# Photosystem I reaction center subunit II, chloroplastic (psaD) in Chlamydomonas reinhardtii

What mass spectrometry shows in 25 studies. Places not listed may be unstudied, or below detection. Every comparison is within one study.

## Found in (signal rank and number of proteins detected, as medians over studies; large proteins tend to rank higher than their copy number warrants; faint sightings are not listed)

  cultured cells; rank 40 of 2300 (21 studies, middle half 22 to 64)

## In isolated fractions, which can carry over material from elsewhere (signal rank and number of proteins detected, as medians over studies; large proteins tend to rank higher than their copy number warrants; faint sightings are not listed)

  cultured cells, thylakoids; rank 20 of 2200 (1 study)
  cultured cells, thylakoid membranes; rank 21 of 1300 (1 study)
  thylakoids, BN-PAGE gel region; rank 20 of 820 (1 study)
  cultured cells, membranes; rank 40 of 1800 (1 study)
  chloroplasts, thylakoid membranes; rank 22 of 380 (1 study)

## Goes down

  high light for 24 h vs normal light [Chlamydomonas reinhardtii cells grown photoautotrophically in TP medium (strains CC-124, CC-125 and CC-4375 IFT46::YFP)]: 2.5x (n=12)